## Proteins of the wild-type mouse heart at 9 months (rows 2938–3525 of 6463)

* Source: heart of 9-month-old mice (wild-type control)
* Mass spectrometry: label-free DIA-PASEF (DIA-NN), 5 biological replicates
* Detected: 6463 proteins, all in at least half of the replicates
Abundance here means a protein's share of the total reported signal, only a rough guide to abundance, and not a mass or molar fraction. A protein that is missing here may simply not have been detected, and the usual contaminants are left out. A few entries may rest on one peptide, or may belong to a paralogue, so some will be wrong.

* Sf3a3 [Q9D554] | 19 ppm
* Rab9a [Q9R0M6] | 19 ppm
* Crot [Q9DC50] | 19 ppm
* Ubxn6 [Q99PL6] | 19 ppm
* Cd151 [O35566] | 19 ppm
* Cstf2 [Q8BIQ5] | 19 ppm
* C9 [P06683] | 19 ppm
* Ptprc [P06800] | 19 ppm
* Cnn2 [Q08093] | 19 ppm
* Ublcp1 [Q8BGR9] | 19 ppm
* Selenot [P62342] | 19 ppm
* Tmem131 [O70472] | 19 ppm
* Brd4 [Q9ESU6] | 19 ppm
* Btnl9 [Q8BJE2] | 19 ppm
* Nmi [O35309] | 19 ppm
* Mrpl20 [Q9CQL4] | 19 ppm
* Trappc9 [Q3U0M1] | 19 ppm
* Pqbp1 [Q91VJ5] | 19 ppm
* Entpd2 [O55026] | 19 ppm
* Rab8a [P55258] | 19 ppm
* Mrps15 [Q9DC71] | 19 ppm
* Phkg1 [P07934] | 19 ppm
* Cnp [P16330] | 19 ppm
* Spart [Q8R1X6] | 19 ppm
* Ate1 [Q9Z2A5] | 19 ppm
* Brat1 [Q8C3R1] | 19 ppm
* Wdr44 [Q6NVE8] | 19 ppm
* Jak1 [P52332] | 19 ppm
* Pgs1 [Q8BHF7] | 19 ppm
* Lrrc40 [Q9CRC8] | 19 ppm
* Dennd10 [Q9D8N2] | 19 ppm
* Itgb6 [Q9Z0T9] | 19 ppm
* A730089K16Rik [Q8C904] | 19 ppm
* Dido1 [Q8C9B9] | 19 ppm
* Umps [P13439] | 19 ppm
* Ubqln4 [Q99NB8] | 19 ppm
* P4ha1 [Q60715] | 19 ppm
* Cog5 [Q8C0L8] | 19 ppm
* Gak [Q99KY4] | 19 ppm
* Exoc8 [Q6PGF7] | 19 ppm
* Igfbp7 [Q61581] | 19 ppm
* Ppp2r5e [Q61151] | 19 ppm
* Clcc1 [Q99LI2] | 19 ppm
* Usp25 [P57080] | 19 ppm
* Tbcel [Q8C5W3] | 19 ppm
* Rer1 [Q9CQU3] | 19 ppm
* Nudt6 [Q8CH40] | 19 ppm
* Srsf10 [Q9R0U0] | 19 ppm
* Ppp1cc [P63087] | 19 ppm
* Arhgef6 [Q8K4I3] | 19 ppm
* Slc27a4 [Q91VE0] | 19 ppm
* Epn1 [Q80VP1] | 19 ppm
* Fhit [O89106] | 19 ppm
* Erbin [Q80TH2] | 19 ppm
* Metap1 [Q8BP48] | 19 ppm
* Hip1 [Q8VD75] | 19 ppm
* Gmfb [Q9CQI3] | 19 ppm
* Hdgfl2 [Q3UMU9] | 19 ppm
* Vps18 [Q8R307] | 19 ppm
* Ube4a [E9Q735] | 19 ppm
* Dohh [Q99LN9] | 19 ppm
* Cox17 [P56394] | 19 ppm
* Dip2b [Q3UH60] | 19 ppm
* Fhl3 [Q9R059] | 19 ppm
* Babam2 [Q8K3W0] | 19 ppm
* Agt [P11859] | 19 ppm
* Zc3hav1 [Q3UPF5] | 19 ppm
* Yap1 [P46938] | 19 ppm
* Pxmp2 [P42925] | 19 ppm
* Smpd1 [Q04519] | 19 ppm
* Hmgcs1 [Q8JZK9] | 19 ppm
* Csk [P41241] | 19 ppm
* Atg7 [Q9D906] | 19 ppm
* Wbp2 [P97765] | 19 ppm
* Lpgat1 [Q91YX5] | 19 ppm
* Psip1 [Q99JF8] | 19 ppm
* Sh3gl1 [Q62419] | 19 ppm
* Rab5a [Q9CQD1] | 19 ppm
* Hacl1 [Q9QXE0] | 19 ppm
* Cav3 [P51637] | 19 ppm
* Cdnf [Q8CC36] | 19 ppm
* Cdc42ep1 [Q91W92] | 19 ppm
* Skic3 [F8VPK0] | 18 ppm
* Nup133 [Q8R0G9] | 18 ppm
* Ascc3 [E9PZJ8] | 18 ppm
* Hsd17b13 [Q8VCR2] | 18 ppm
* Trmt112 [Q9DCG9] | 18 ppm
* Dnmt1 [P13864] | 18 ppm
* Htatsf1 [Q8BGC0] | 18 ppm
* Focad [A2AKG8] | 18 ppm
* Rab4a [P56371] | 18 ppm
* Slc29a1 [Q9JIM1] | 18 ppm
* Pf4 [Q9Z126] | 18 ppm
* Rcn3 [Q8BH97] | 18 ppm
* Nfkb1 [P25799] | 18 ppm
* Smap2 [Q7TN29] | 18 ppm
* Hs1bp3 [Q3TC93] | 18 ppm
* Dhrs7c [Q8CHS7] | 18 ppm
* Tatdn1 [Q6P8M1] | 18 ppm
* Ppp2r3a [G3X9E8] | 18 ppm
* Slc25a24 [Q8BMD8] | 18 ppm
* Iqgap2 [Q3UQ44] | 18 ppm
* Acbd5 [Q5XG73] | 18 ppm
* Rfk [Q8CFV9] | 18 ppm
* Hip1r [Q9JKY5] | 18 ppm
* Ces2e [Q8BK48] | 18 ppm
* Tapbp [Q9R233] | 18 ppm
* Faf2 [Q3TDN2] | 18 ppm
* Trip11 [E9Q512] | 18 ppm
* Cep170 [Q6A065] | 18 ppm
* Ppp1r18 [Q8BQ30] | 18 ppm
* Gba1 [P17439] | 18 ppm
* Rpa1 [Q8VEE4] | 18 ppm
* Snw1 [Q9CSN1] | 18 ppm
* Uap1 [Q91YN5] | 18 ppm
* Ric1 [Q69ZJ7] | 18 ppm
* Lgals9 [O08573] | 18 ppm
* Rnaset2a/Rnaset2b [C0HKG5] | 18 ppm
* Ythdf3 [Q8BYK6] | 18 ppm
* Postn [Q62009] | 18 ppm
* Coq10b [Q3THF9] | 18 ppm
* Nck1 [Q99M51] | 18 ppm
* Snrpd2 [P62317] | 18 ppm
* Elp2 [Q91WG4] | 18 ppm
* C8a [Q8K182] | 18 ppm
* S100a9 [P31725] | 18 ppm
* Pdcd11 [Q6NS46] | 18 ppm
* Aass [Q99K67] | 18 ppm
* Psme3 [P61290] | 18 ppm
* Serpina3m [Q03734] | 18 ppm
* Ldah [Q8BVA5] | 18 ppm
* Spag7 [Q7TNE3] | 18 ppm
* Limd1 [Q9QXD8] | 18 ppm
* Ilf2 [Q9CXY6] | 18 ppm
* Hacd1 [Q9QY80] | 18 ppm
* Nptn [P97300] | 18 ppm
* Prpf4 [Q9DAW6] | 18 ppm
* Ufc1 [Q9CR09] | 18 ppm
* Ube2g1 [P62254] | 18 ppm
* Micos10 [Q7TNS2] | 18 ppm
* Mrpl14 [Q9D1I6] | 18 ppm
* Emc2 [Q9CRD2] | 18 ppm
* Nr3c1 [P06537] | 18 ppm
* Tbc1d5 [Q80XQ2] | 18 ppm
* Capg [P24452] | 18 ppm
* Dgkz [Q80UP3] | 18 ppm
* Ei24 [Q61070] | 18 ppm
* Vamp8 [O70404] | 18 ppm
* Abcc1 [O35379] | 18 ppm
* Cfhr4 [B2RUG5] | 18 ppm
* Igkv14-111 [A0A140T8P9] | 18 ppm
* Rptor [Q8K4Q0] | 18 ppm
* Klc2 [O88448] | 18 ppm
* Rpl29 [P47915] | 18 ppm
* Get4 [Q9D1H7] | 18 ppm
* Pde12 [Q3TIU4] | 18 ppm
* Aldh18a1 [Q9Z110] | 18 ppm
* Mtrex [Q9CZU3] | 18 ppm
* Abcg2 [Q7TMS5] | 18 ppm
* Rbl2 [Q64700] | 18 ppm
* Dmac1 [Q9CQ00] | 18 ppm
* Mrpl21 [Q9D1N9] | 17 ppm
* Sts [P50427] | 17 ppm
* Mbnl2 [Q8C181] | 17 ppm
* Top3a [O70157] | 17 ppm
* Gnaq [P21279] | 17 ppm
* Cnst [Q8CBC4] | 17 ppm
* Arhgap17 [Q3UIA2] | 17 ppm
* Prkdc [P97313] | 17 ppm
* Alas1 [Q8VC19] | 17 ppm
* Nmnat1 [Q9EPA7] | 17 ppm
* Ptpn12 [P35831] | 17 ppm
* Pcnt [P48725] | 17 ppm
* Rabif [Q91X96] | 17 ppm
* Alox5 [P48999] | 17 ppm
* Ltbp4 [Q8K4G1] | 17 ppm
* Sae1 [Q9R1T2] | 17 ppm
* Pik3r4 [Q8VD65] | 17 ppm
* Cog2 [Q921L5] | 17 ppm
* Arpin [Q9D0A3] | 17 ppm
* Cdipt [Q8VDP6] | 17 ppm
* Ifi204 [P0DOV2] | 17 ppm
* Timm10b [Q9WV96] | 17 ppm
* Rilpl1 [Q9JJC6] | 17 ppm
* L3hypdh [Q9CXA2] | 17 ppm
* Lrrc8c [Q8R502] | 17 ppm
* Znf207 [Q9JMD0] | 17 ppm
* Rprd1b [Q9CSU0] | 17 ppm
* Atp6v1h [Q8BVE3] | 17 ppm
* Igfals [P70389] | 17 ppm
* Kif13a [Q9EQW7] | 17 ppm
* Dpp4 [P28843] | 17 ppm
* Abca6 [Q8K441] | 17 ppm
* Ubqln2 [Q9QZM0] | 17 ppm
* Adprs [Q8CG72] | 17 ppm
* Exosc10 [P56960] | 17 ppm
* Pithd1 [Q8BWR2] | 17 ppm
* Lgi1 [Q9JIA1] | 17 ppm
* Pisd [Q8BSF4] | 17 ppm
* Metap1d [Q9CPW9] | 17 ppm
* Pml [Q60953] | 17 ppm
* Ralgapb [Q8BQZ4] | 17 ppm
* Tmem223 [Q9CQE2] | 17 ppm
* Ehd3 [Q9QXY6] | 17 ppm
* Ergic1 [Q9DC16] | 17 ppm
* Akt2 [Q60823] | 17 ppm
* Sgk3 [Q9ERE3] | 17 ppm
* Dock7 [Q8R1A4] | 17 ppm
* Igkc [P01837] | 17 ppm
* Timm17b [Q9Z0V7] | 17 ppm
* Smarca4 [Q3TKT4] | 17 ppm
* Pofut1 [Q91ZW2] | 17 ppm
* Gnb1 [P62874] | 17 ppm
* Esam [Q925F2] | 17 ppm
* Mtg1 [Q8R2R6] | 17 ppm
* Rabep1 [O35551] | 17 ppm
* Myo1e [E9Q634] | 17 ppm
* Eml4 [Q3UMY5] | 17 ppm
* Nrp1 [P97333] | 17 ppm
* Hspbp1 [Q99P31] | 17 ppm
* Mtus2 [Q3UHD3] | 17 ppm
* Mocs1 [Q5RKZ7] | 17 ppm
* Gstm6 [O35660] | 17 ppm
* Chpt1 [Q8C025] | 17 ppm
* Wdfy1 [E9Q4P1] | 17 ppm
* Vps33b [P59016] | 17 ppm
* Urm1 [Q9D2P4] | 17 ppm
* Lsp1 [P19973] | 17 ppm
* Fxr2 [Q9WVR4] | 17 ppm
* Vamp5 [Q9Z2P8] | 17 ppm
* Faf1 [P54731] | 17 ppm
* Babam1 [Q3UI43] | 17 ppm
* Mkrn2 [Q9ERV1] | 17 ppm
* Lsm4 [Q9QXA5] | 17 ppm
* Gatd3a [A0A1W2P870] | 17 ppm
* Lcat [P16301] | 17 ppm
* Isca1 [Q9D924] | 17 ppm
* Sipa1 [P46062] | 17 ppm
* Raver1 [Q9CW46] | 17 ppm
* Stag2 [O35638] | 17 ppm
* Snu13 [Q9D0T1] | 17 ppm
* Skic2 [Q6NZR5] | 17 ppm
* Aqr [Q8CFQ3] | 17 ppm
* Pgpep1 [Q9ESW8] | 17 ppm
* Alkbh7 [Q9D6Z0] | 17 ppm
* Stk39 [Q9Z1W9] | 17 ppm
* Rnmt [Q9D0L8] | 17 ppm
* Casp12 [O08736] | 17 ppm
* Agpat2 [Q8K3K7] | 17 ppm
* Dguok [Q9QX60] | 17 ppm
* Mapre3 [Q6PER3] | 17 ppm
* Mark2 [Q05512] | 17 ppm
* Cd99l2 [Q8BIF0] | 17 ppm
* Araf [P04627] | 17 ppm
* Wdhd1 [P59328] | 17 ppm
* Atp5if1 [E9PV44] | 17 ppm
* Lgalsl [Q8VED9] | 17 ppm
* Crlf3 [Q9Z2L7] | 16 ppm
* Trappc12 [Q8K2L8] | 16 ppm
* Nup54 [Q8BTS4] | 16 ppm
* Nlrc4 [Q3UP24] | 16 ppm
* Rexo2 [Q9D8S4] | 16 ppm
* Pir [Q9D711] | 16 ppm
* Tmem30a [Q8VEK0] | 16 ppm
* Fubp3 [A2AJ72] | 16 ppm
* Srgap2 [Q91Z67] | 16 ppm
* Stam [P70297] | 16 ppm
* Srsf6 [Q3TWW8] | 16 ppm
* Nudt16l1 [Q8VHN8] | 16 ppm
* Ubr1 [O70481] | 16 ppm
* Nfkb2 [Q9WTK5] | 16 ppm
* Q61667 Histone H4 | 16 ppm
* Ankrd17 [Q99NH0] | 16 ppm
* Mtr [A6H5Y3] | 16 ppm
* Ppp2r1b [Q7TNP2] | 16 ppm
* Dis3 [Q9CSH3] | 16 ppm
* Rab5c [P35278] | 16 ppm
* Abi1 [Q8CBW3] | 16 ppm
* Trappc1 [Q5NCF2] | 16 ppm
* Fau [P62862] | 16 ppm
* Casp6 [O08738] | 16 ppm
* Xpnpep3 [B7ZMP1] | 16 ppm
* Pum1 [Q80U78] | 16 ppm
* Ptbp3 [Q8BHD7] | 16 ppm
* Cyp51a1 [Q8K0C4] | 16 ppm
* Caskin2 [Q8VHK1] | 16 ppm
* Irf3 [P70671] | 16 ppm
* Exoc1 [Q8R3S6] | 16 ppm
* Ube2l6 [Q9QZU9] | 16 ppm
* Snx12 [O70493] | 16 ppm
* Nos3 [P70313] | 16 ppm
* Commd2 [Q8BXC6] | 16 ppm
* Tbl2 [Q9R099] | 16 ppm
* Arfgap1 [Q9EPJ9] | 16 ppm
* Carnmt1 [Q80UY1] | 16 ppm
* Syap1 [Q9D5V6] | 16 ppm
* Dctpp1 [Q9QY93] | 16 ppm
* Golga5 [Q9QYE6] | 16 ppm
* Emc4 [Q9CZX9] | 16 ppm
* D3Ertd751e [Q8BGN2] | 16 ppm
* Lamtor1 [Q9CQ22] | 16 ppm
* Pik3r1 [P26450] | 16 ppm
* Cpsf1 [Q9EPU4] | 16 ppm
* Xpo5 [Q924C1] | 16 ppm
* Il4 [P07750] | 16 ppm
* Ptrhd1 [D3Z4S3] | 16 ppm
* Arfip1 [G5E8V9] | 16 ppm
* Galnt2 [Q6PB93] | 16 ppm
* Eif2b2 [Q99LD9] | 16 ppm
* Arid1a [A2BH40] | 16 ppm
* Magoh/Magohb [P61327] | 16 ppm
* Tsc22d4 [Q9EQN3] | 16 ppm
* Slfn5 [Q8CBA2] | 16 ppm
* Washc4 [Q3UMB9] | 16 ppm
* Scly [Q9JLI6] | 16 ppm
* Tmem41b [Q8K1A5] | 16 ppm
* Washc2 [Q6PGL7] | 16 ppm
* Tax1bp1 [Q3UKC1] | 16 ppm
* Exoc5 [Q3TPX4] | 16 ppm
* Slc25a34 [A2ADF7] | 16 ppm
* Stk38 [Q91VJ4] | 16 ppm
* Denr [Q9CQJ6] | 16 ppm
* Fcho2 [Q3UQN2] | 16 ppm
* Tppp3 [Q9CRB6] | 16 ppm
* Nup160 [Q9Z0W3] | 16 ppm
* Acat2 [Q8CAY6] | 16 ppm
* Fdps [Q920E5] | 16 ppm
* Cox19 [Q8K0C8] | 16 ppm
* Mcpt4 [P21812] | 16 ppm
* Ddi2 [A2ADY9] | 16 ppm
* Pbdc1 [Q9D0B6] | 16 ppm
* Rala [P63321] | 16 ppm
* Erlec1 [Q8VEH8] | 16 ppm
* Mrps26 [Q80ZS3] | 16 ppm
* Acp2 [P24638] | 16 ppm
* Srm [Q64674] | 16 ppm
* Fkbp7 [O54998] | 16 ppm
* Ube2r2 [Q6ZWZ2] | 16 ppm
* Ubr2 [Q6WKZ8] | 16 ppm
* Enpp4 [Q8BTJ4] | 16 ppm
* Gstm4 [Q8R5I6] | 16 ppm
* Phykpl [Q8R1K4] | 16 ppm
* Rnf25 [Q9QZR0] | 16 ppm
* Men1 [O88559] | 16 ppm
* Bod1 [Q5SQY2] | 16 ppm
* OTTMUSWSBG00059284 [A0A1G5SK64] | 16 ppm
* Slc9a1 [Q61165] | 16 ppm
* Map2k3 [O09110] | 16 ppm
* Sar1a [Q3TXJ4] | 16 ppm
* Dnajb1 [Q9QYJ3] | 16 ppm
* Rpia [P47968] | 16 ppm
* Mthfd1l [Q3V3R1] | 16 ppm
* Fcgrt [Q61559] | 16 ppm
* C1s1 [Q8CG14] | 16 ppm
* Abhd6 [Q8R2Y0] | 16 ppm
* Asap1 [Q9QWY8] | 16 ppm
* Alkbh3 [Q8K1E6] | 16 ppm
* Txlna [Q6PAM1] | 16 ppm
* Xrn1 [P97789] | 16 ppm
* Nufip2 [Q5F2E7] | 15 ppm
* Oxr1 [Q4KMM3] | 15 ppm
* Them6 [Q80ZW2] | 15 ppm
* Q91Z58 Uncharacterized protein C6orf132 homolog | 15 ppm
* Carm1 [Q9WVG6] | 15 ppm
* Sin3a [Q60520] | 15 ppm
* Taok3 [Q8BYC6] | 15 ppm
* Ciao1 [Q99KN2] | 15 ppm
* Reep6 [Q9JM62] | 15 ppm
* Mios [Q8VE19] | 15 ppm
* Osbpl11 [Q8CI95] | 15 ppm
* Mydgf [Q9CPT4] | 15 ppm
* Cnbp [P53996] | 15 ppm
* Rrm1 [P07742] | 15 ppm
* Anapc1 [P53995] | 15 ppm
* Gtpbp4 [Q99ME9] | 15 ppm
* Ddc [O88533] | 15 ppm
* Tap2 [P36371] | 15 ppm
* Gp5 [O08742] | 15 ppm
* Dnajc15 [Q78YY6] | 15 ppm
* Mbl2 [P41317] | 15 ppm
* Aldh1a7 [O35945] | 15 ppm
* Ece1 [Q4PZA2] | 15 ppm
* Gemin5 [Q8BX17] | 15 ppm
* Amfr [Q9R049] | 15 ppm
* Gm2663 [F6R7E8] | 15 ppm
* Zc3h15 [Q3TIV5] | 15 ppm
* Parp9 [Q8CAS9] | 15 ppm
* Mob2 [Q8VI63] | 15 ppm
* Ctsz [Q9WUU7] | 15 ppm
* Scfd2 [Q8BTY8] | 15 ppm
* Numb [Q9QZS3] | 15 ppm
* Ptrh2 [Q8R2Y8] | 15 ppm
* Prkaca [P05132] | 15 ppm
* Tubg1 [P83887] | 15 ppm
* Stmn1 [P54227] | 15 ppm
* Ccny [Q8BGU5] | 15 ppm
* Exoc6 [Q8R313] | 15 ppm
* Sephs1 [Q8BH69] | 15 ppm
* Bag1 [Q60739] | 15 ppm
* Pald1 [P70261] | 15 ppm
* Plaat3 [Q8R3U1] | 15 ppm
* Tut7 [Q5BLK4] | 15 ppm
* Pggt1b [Q8BUY9] | 15 ppm
* Itgav [P43406] | 15 ppm
* Elp3 [Q9CZX0] | 15 ppm
* Lgmn [O89017] | 15 ppm
* Poglut1 [Q8BYB9] | 15 ppm
* Stk4 [Q9JI11] | 15 ppm
* Smoc2 [Q8CD91] | 15 ppm
* Rfc4 [Q99J62] | 15 ppm
* Trdn [E9Q9K5] | 15 ppm
* Iqsec1 [Q8R0S2] | 15 ppm
* Cstf1 [Q99LC2] | 15 ppm
* Hnrnph2 [P70333] | 15 ppm
* Syngr1 [O55100] | 15 ppm
* Casp8 [O89110] | 15 ppm
* Phgdh [Q61753] | 15 ppm
* Cyp20a1 [Q8BKE6] | 15 ppm
* Lrrfip1 [Q3UZ39] | 15 ppm
* Dennd4b [Q3U1Y4] | 15 ppm
* Fry [E9Q8I9] | 15 ppm
* Timm23 [Q9WTQ8] | 15 ppm
* Akr1c13 [Q8VC28] | 15 ppm
* Khk [P97328] | 15 ppm
* Pofut2 [Q8VHI3] | 15 ppm
* Mmrn1 [B2RPV6] | 15 ppm
* Dcxr [Q91X52] | 15 ppm
* Gar1 [Q9CY66] | 15 ppm
* Il1rap [Q61730] | 15 ppm
* Lsm8 [Q6ZWM4] | 15 ppm
* Pkn2 [Q8BWW9] | 15 ppm
* Scamp1 [Q8K021] | 15 ppm
* Grk2 [Q99MK8] | 15 ppm
* Antxr2 [Q6DFX2] | 15 ppm
* Gp1ba [O35930] | 15 ppm
* Dnajc2 [P54103] | 15 ppm
* Ptpn1 [P35821] | 15 ppm
* Tpd52 [Q62393] | 15 ppm
* Prps2 [Q9CS42] | 15 ppm
* Heatr3 [Q8BQM4] | 15 ppm
* Q5EBG8 Uncharacterized protein C1orf50 homolog | 15 ppm
* H2ac21 [Q64522] | 15 ppm
* Cutc [Q9D8X1] | 15 ppm
* Txnrd3 [Q99MD6] | 15 ppm
* Scyl2 [Q8CFE4] | 15 ppm
* Mrps36 [Q9D6T9] | 15 ppm
* Glrx2 [Q923X4] | 15 ppm
* Atg3 [Q9CPX6] | 15 ppm
* Dcaf7 [P61963] | 15 ppm
* Pex6 [Q99LC9] | 15 ppm
* Snf8 [Q9CZ28] | 15 ppm
* Prnp [P04925] | 15 ppm
* Tbcd [Q8BYA0] | 15 ppm
* Pkia [P63248] | 15 ppm
* Uros [P51163] | 15 ppm
* Rbm47 [Q91WT8] | 15 ppm
* Tram1 [Q91V04] | 15 ppm
* Phactr4 [Q501J7] | 15 ppm
* Tmem214 [Q8BM55] | 15 ppm
* Pdcd4 [Q61823] | 15 ppm
* Plod3 [Q9R0E1] | 15 ppm
* Hnrnph3 [D3YWT1] | 15 ppm
* Tsnax [Q9QZE7] | 15 ppm
* Nherf1 [P70441] | 14 ppm
* Stab1 [Q8R4Y4] | 14 ppm
* Cbr3 [Q8K354] | 14 ppm
* Ganc [Q8BVW0] | 14 ppm
* Dera [Q91YP3] | 14 ppm
* Lias [Q99M04] | 14 ppm
* Tap1 [P21958] | 14 ppm
* Prrc1 [Q3UPH1] | 14 ppm
* Cask [O70589] | 14 ppm
* Eif2b3 [B1AUN2] | 14 ppm
* Foxred1 [Q3TQB2] | 14 ppm
* Fadd [Q61160] | 14 ppm
* Nudcd1 [Q6PIP5] | 14 ppm
* Rasa1 [E9PYG6] | 14 ppm
* Sec61b [Q9CQS8] | 14 ppm
* Dock2 [Q8C3J5] | 14 ppm
* Shfl [Q8CAK3] | 14 ppm
* Bod1l [E9Q6J5] | 14 ppm
* C7 [D3YXF5] | 14 ppm
* Larp4b [Q6A0A2] | 14 ppm
* Ubr5 [Q80TP3] | 14 ppm
* Slain2 [Q8CI08] | 14 ppm
* Actr1a [P61164] | 14 ppm
* Ap3m1 [Q9JKC8] | 14 ppm
* Nipsnap1 [O55125] | 14 ppm
* Wdr11 [Q8K1X1] | 14 ppm
* Itgb5 [O70309] | 14 ppm
* Krt7 [Q9DCV7] | 14 ppm
* Trabd [Q99JY4] | 14 ppm
* Il2rb [P16297] | 14 ppm
* Arf6 [P62331] | 14 ppm
* Ipo9 [Q91YE6] | 14 ppm
* Ptcd2 [Q8R3K3] | 14 ppm
* Engase [Q8BX80] | 14 ppm
* Diablo [Q9JIQ3] | 14 ppm
* Vipas39 [Q8BGQ1] | 14 ppm
* Snrnp40 [Q6PE01] | 14 ppm
* Pspc1 [Q8R326] | 14 ppm
* Snx18 [Q91ZR2] | 14 ppm
* Pde3a [Q9Z0X4] | 14 ppm
* Ctbs [Q8R242] | 14 ppm
* Ipo11 [Q8K2V6] | 14 ppm
* Aplp2 [Q06335] | 14 ppm
* Lipt1 [Q8VCM4] | 14 ppm
* Exoc3 [Q6KAR6] | 14 ppm
* Thoc2 [B1AZI6] | 14 ppm
* Trmt5 [Q9D0C4] | 14 ppm
* Atp2b4 [Q6Q477] | 14 ppm
* Necap2 [Q9D1J1] | 14 ppm
* Mospd2 [Q9CWP6] | 14 ppm
* Rabgap1l [A6H6A9] | 14 ppm
* Lsm14a [Q8K2F8] | 14 ppm
* Ubap2 [Q91VX2] | 14 ppm
* Mov10 [P23249] | 14 ppm
* Add2 [Q9QYB8] | 14 ppm
* Pex3 [Q9QXY9] | 14 ppm
* Il16 [O54824] | 14 ppm
* Mrpl34 [Q99N91] | 14 ppm
* Glyr1 [Q922P9] | 14 ppm
* Ap5s1 [A2ANC6] | 14 ppm
* Rab22a [P35285] | 14 ppm
* Rsl1d1 [Q8BVY0] | 14 ppm
* Cenpe [Q6RT24] | 14 ppm
* Amy1 [P00687] | 14 ppm
* Smpd4 [Q6ZPR5] | 14 ppm
* Vmp1 [Q99KU0] | 14 ppm
* Me2 [Q99KE1] | 14 ppm
* Dhx36 [Q8VHK9] | 14 ppm
* Siglec1 [Q62230] | 14 ppm
* Msh6 [P54276] | 14 ppm
* Cul4b [A2A432] | 14 ppm
* Las1l [A2BE28] | 14 ppm
* Gbp6 [A0A0G2JDV3] | 14 ppm
* Aaas [P58742] | 14 ppm
* Ado [Q6PDY2] | 14 ppm
* Lig3 [P97386] | 14 ppm
* S100a4 [P07091] | 14 ppm
* Nt5e [Q61503] | 14 ppm
* Rab33b [O35963] | 14 ppm
* Rasgrp2 [Q9QUG9] | 14 ppm
* Hectd3 [Q3U487] | 14 ppm
* Npc1 [O35604] | 14 ppm
* Tbc1d22a [Q8R5A6] | 14 ppm
* Fbln1 [Q08879] | 14 ppm
* Wdr13 [Q91V09] | 14 ppm
* Lamtor5 [Q9D1L9] | 14 ppm
* Commd4 [Q9CQ02] | 14 ppm
* Pex16 [Q91XC9] | 14 ppm
* Dock11 [A2AF47] | 14 ppm
* Gne [Q91WG8] | 14 ppm
* Gbp3 [Q61107] | 14 ppm
* Cdc73 [Q8JZM7] | 14 ppm
* Pfdn5 [Q9WU28] | 14 ppm
* Eif1ax [Q8BMJ3] | 14 ppm
* Q8C3W1 Uncharacterized protein C1orf198 homolog | 14 ppm
* Naa35 [Q6PHQ8] | 14 ppm
* Kif21a [Q9QXL2] | 14 ppm
* Retsat [Q64FW2] | 14 ppm
* Rap1a [P62835] | 14 ppm
* Pars2 [Q8CFI5] | 14 ppm
* Top3b [Q9Z321] | 14 ppm
* Gbp7 [Q91Z40] | 14 ppm
* Rpap1 [Q80TE0] | 13 ppm
* Grn [P28798] | 13 ppm
* Nsun4 [Q9CZ57] | 13 ppm
* Susd2 [Q9DBX3] | 13 ppm
* Lmf2 [Q8C3X8] | 13 ppm
* Cfd [P03953] | 13 ppm
* Rbm15 [Q0VBL3] | 13 ppm
* Arap1 [Q4LDD4] | 13 ppm
* Uba5 [Q8VE47] | 13 ppm
* Psmb8 [P28063] | 13 ppm
* Ltn1 [Q6A009] | 13 ppm
* Commd7 [Q8BG94] | 13 ppm
* Stat6 [P52633] | 13 ppm
* Sf1 [Q64213] | 13 ppm
* Arglu1 [Q3UL36] | 13 ppm
* Zw10 [O54692] | 13 ppm
* Stk10 [O55098] | 13 ppm
* Gusb [P12265] | 13 ppm
* Vps28 [Q9D1C8] | 13 ppm
* Plek [Q9JHK5] | 13 ppm
* Skap2 [Q3UND0] | 13 ppm
* Igkv12-44 [A0A140T8M2] | 13 ppm
* Heatr1 [G3X9B1] | 13 ppm